Chlorocebus sabaeus ARHGAP5 – Rho GTPase activating protein 5

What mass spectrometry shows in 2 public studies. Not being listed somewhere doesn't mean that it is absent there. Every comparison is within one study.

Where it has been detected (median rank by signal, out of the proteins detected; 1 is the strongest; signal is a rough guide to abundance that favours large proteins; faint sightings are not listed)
- Vero E6 cells (Chlorocebus sabaeus with Severe acute respiratory syndrome coronavirus 2) — #3600 of 6100 (1 study)
- Vero E6 cells — #3700 of 6100 (1 study)
- COS-7 cells — #5200 of 7900 (1 study)